Polr2G – DNA-directed RNA polymerase II subunit RPB7, Drosophila melanogaster

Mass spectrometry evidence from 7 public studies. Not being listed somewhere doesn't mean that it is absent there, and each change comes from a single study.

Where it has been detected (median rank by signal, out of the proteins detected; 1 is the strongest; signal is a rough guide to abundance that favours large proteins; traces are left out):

• larva; no. 2700 of 5100 (2 studies, 1900 to 3400)
• S2R+ cells; no. 2500 of 4200 (1 study)

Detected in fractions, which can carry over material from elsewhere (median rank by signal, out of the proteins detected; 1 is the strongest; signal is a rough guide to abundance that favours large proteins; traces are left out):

• embryo, nuclear matrix; no. 160 of 1300 (1 study)
• L2-4 cells, chromatin; no. 300 of 3400 (1 study)
• embryo, nucleus; no. 450 of 3600 (1 study)
• L2-4 cells, cytoplasm; no. 960 of 3300 (1 study)

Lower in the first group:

• P. entomophila infection (16 h) vs uninfected — dissected guts of adult male Drosophila melanogaster — 1.6-fold (n=5)